Polar metabolites in mock-infected human A549 lung epithelial cells (HILIC, positive mode)

Human A549 lung adenocarcinoma cells were mock-infected with medium alone and cultured for four days at 33 °C, alongside cells infected with the spotted fever group bacterium Rickettsia parkeri. Cells were washed, scraped and extracted in cold methanol, and small polar molecules were measured by hydrophilic interaction chromatography with positive-mode mass spectrometry.

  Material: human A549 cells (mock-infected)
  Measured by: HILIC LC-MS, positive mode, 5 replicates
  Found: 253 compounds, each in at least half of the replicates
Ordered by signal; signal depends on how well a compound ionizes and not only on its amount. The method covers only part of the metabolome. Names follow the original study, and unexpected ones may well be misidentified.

Choline; Phosphocholine; Nicotinamide; Glycerophosphocholine; 1-Methylnicotinamide; Betaine; Creatine; Glutamic acid; Glutathione; Acetylcarnitine; N8-Acetylspermidine; Hypoxanthine; CAR 3:0; Dimethylarginine; Adenosine; Carnitine; Arginine; Alanine; Threonine; Lysine; Isoleucine.
3-Carboxypropyl trimethylammonium; Galacto-N-biose; Glutamine; Pantothenic acid; Histidine; Val-Ile; Creatinine; Leucine; Prolylglycine; NAD+; Cysteinylglycine; N-Acetylgalactosaminitol; CAR 4:0; Ile-Ile; Inosine; N6,N6,N6-Trimethyllysine; D-Aspartic acid; Guanine; beta-Homolysine; UDP-N-acetylgalactosamine; Glucose 1-phosphate.
Pro-Gln; Isovalerylcarnitine; Glutathione disulfide; Pro-Glu; Threonyl-Proline; S-Adenosylmethionine; Adenosine 3'-monophosphate; S-Lactoylglutathione; beta-Homoproline; Asp-Pro; S-Adenosylhomocysteine; Leu-Arg; Proline; Gly-Lys; Leu-Thr; Serine; N-Acetyllactosamine; UMP; Ile-Arg; Val-Ser; Alanyl-Glutamic acid.
His-Gly; Phenylalanine; Val-Phe; Val-Glu; Valyl-Valine; Methionine; Lys-Glu; Spermidine; beta-Homomethionine; Val-Gln; Homoserine lactone; Pro-Ser; Creatine phosphate; Pyridoxal; Guanosine; Arginyl-alanine; Threonine methyl ester; Thr-Gly; CAR 5:0;OH; Arginine methyl ester; Arg-Leu.
Arginyl-glycine; 1-Methyladenosine; Stachydrine; Pro-Asn; Cysteine-glutathione disulfide; Lys-Pro; ADP-ribose; Glu-Thr; Ala-Thr; Leu-Lys; Alanyl-lysine; Leu-Phe; Val-Asp; Val-Arg; NADP+; Tryptophan; Thr-Thr; Methionine sulfoxide; Cystathionine; N-Acetylaspartylglutamic acid; Asp-Gly.
Ser-Lys; Gln-Ala; Carnosine; N-Acetylneuraminic acid; Glu-Arg; FAD; 5'-Methylthioadenosine; 5-(Galactosylhydroxy)lysine; Leu-Pro; His-Leu; GMP; Valyl-Threonine; p-Toluenesulfonic acid; Ile-His; Thr-Ala; Thr-Lys; N-Acetylglucosamine; Arg-Thr; Glycyl-Valine; Trimethylamine N-oxide; Phe-Ile.
Valyl-Methionine; Putrescine; gamma-Glutamylglutamic acid; Pro-Ala; Spermine; Ser-Ser; Pro-Arg; Glu-Gln; Glucose 6-phosphate; Gln-Tyr; CMP; Ser-Arg; Phosphoenolpyruvic acid; Ala-Pro; Leu-His; Arg-Arg; Leu-Gln; Leu-Met; trans-4-Hydroxyproline; Tyr-Gln; Phe-Tyr.
Asp-Arg; Ile-Lys; Lys-Phe; 3'-O-Methylguanosine; Thiamine; Tyr-Ala; 3-Methylhistidine; His-Met; gamma-Glutamylcysteine; Valyl-tryptophan; NADH; His-Tyr; His-Ile; Gln-His; Phe-Phe; Nicotinamide riboside; Asn-Pro; His-Val; Glu-Ser; Lys-Leu; Phe-Leu.
Met-Ile; Lys-Asp; 1,2-Dimethylimidazole; Gly-Glu; Ala-Ser; Epigallocatechin; N-Methylproline; Arginyl-tyrosine; Phe-Ala; Thr-Glu; Phe-Val; Ser-Gly; IMP; Asp-His; Ser-Val; His-Lys; Phe-Met; N-alpha-Acetyllysine; 7-Methylguanine; Lys-Gln; Ser-His.
Arg-Lys; Asp-Ile; N-Acetylputrescine; Ser-Glu; Val-His; Leu-Asn; Ile-Trp; Ile-Gln; Glu-His; Gln-Pro; Met-Gln; Lys-Asn; His-Ser; Ile-Asn; N-epsilon-Methyllysine; N-Acetylhistidine; CDP-choline; Arginyl-proline; Saccharopine; Gly-Asp; Asp-Glu.
Gln-Thr; Pro-Pro; His-Asp; Gly-His; Ile-Asp; His-Thr; Tyr-Leu; Histidyl-Alanine; Cytidine 3'-monophosphate; Phytosphingosine; gamma-Glutamylglutamine; Nicotine 1'-oxide; Tryptophyl-Leucine; Pyridoxamine; Trehalose; Pyroglutamic acid; N6,N6-Dimethyllysine; Arg-His; Asparaginyl-Glutamic acid; Thr-Asn; Arg-Val.
Homoarginine; Gly-Ser; N6-Acetyllysine; Lys-Lys; His-Phe; Methionyl-Valine; Ile-Glu; Trp-Arg; Cystine; Tyrosine; N1,N12-Diacetylspermine; Asparaginyl-Glycine; Thr-Gln; Thiazolidine-4-carboxylic acid: detected in 4 of 5; Pro-Hyp; N-Acetylmethionine; 3-Methylcytidine; N-Monomethylarginine; Cadaverine; Ergothioneine; Riboflavin.
Deoxyguanosine.

Choline and phosphocholine lead the list and glycerophosphocholine is also high, reflecting the phosphatidylcholine synthesis and turnover pathway, and positive-mode detection favours such permanently charged amines. Nicotinamide and its methylated product 1-methylnicotinamide are also prominent, alongside betaine, creatine, glutamate and glutathione. Many short peptides are detected, most likely products of protein turnover.